# HexCer with a 25:1 acyl chain

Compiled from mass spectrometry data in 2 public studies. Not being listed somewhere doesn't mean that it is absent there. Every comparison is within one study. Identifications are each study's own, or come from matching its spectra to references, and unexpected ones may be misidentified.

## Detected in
- epididymal adipose tissue (Mus musculus)	1 study
- cerebral cortex (Mus musculus)	1 study
- liver (Mus musculus)	1 study
- skeletal muscle (Mus musculus)	1 study

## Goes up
- aged (112 weeks) vs young (8 weeks) [cerebral cortex of male C57BL/6J mice]: 3.2× (n=5)
- aged (112 weeks) vs young (8 weeks) [liver of male C57BL/6J mice]: 2.1× (n=5)
- aged (112 weeks) vs young (8 weeks) [femoral muscle of male C57BL/6J mice]: 1.8× (n=5)